# TNKS1BP1 – Tankyrase 1 binding protein 1 in Gallus gallus

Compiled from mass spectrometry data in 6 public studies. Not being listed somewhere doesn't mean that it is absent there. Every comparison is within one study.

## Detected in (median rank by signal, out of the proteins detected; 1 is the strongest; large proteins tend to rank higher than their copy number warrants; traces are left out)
• bursa of Fabricius (Gallus gallus with Reticuloendotheliosis virus) | rank 810 of 5600 (1 study)
• midbrain | rank 1200 of 5800 (1 study)
• liver | rank 3000 of 5300 (1 study)
• chondrogenic micromass culture | rank 3300 of 5900 (1 study)

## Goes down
• chondrogenic micromass cultures from chicken embryonic limb bud chondroprogenitor cells | day 15 vs day 1 of chondrogenic culture | 2× (n=3)

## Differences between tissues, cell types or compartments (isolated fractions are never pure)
• Gallus gallus embryo cells | migrasomes (collagen) vs cell body | 1.5× lower (n=3)
• Gallus gallus embryo cells | migrasomes (trypsin) vs cell body | 1.8× lower (n=2)

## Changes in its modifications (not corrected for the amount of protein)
• S179 phosphorylation (A0A3Q2U400): chicken embryos (blastoderm) | diapause (cold storage at 16 °C for about a week) vs fresh | 1.4× lower (n=3)
• S179 phosphorylation (A0A3Q2U400): chicken embryos (blastoderm) | 4 h incubation at 37.8 °C vs diapause | 1.3× lower (n=3)
• S209 phosphorylation (A0A3Q2U400): chicken embryos (blastoderm) | 4 h incubation at 37.8 °C vs diapause | 1.4× lower (n=3)
• S391+S394+S399+S403 phosphorylation (A0A3Q2U400): chicken embryos (blastoderm) | 4 h incubation at 37.8 °C vs diapause | 1.4× lower (n=3)
• S915 phosphorylation (A0A3Q2U400): chicken embryos (blastoderm) | cold storage at 16 °C for 1 day vs fresh | 1.4× lower (n=3)
• S915 phosphorylation (A0A3Q2U400): chicken embryos (blastoderm) | diapause (cold storage at 16 °C for about a week) vs fresh | 1.4× lower (n=3)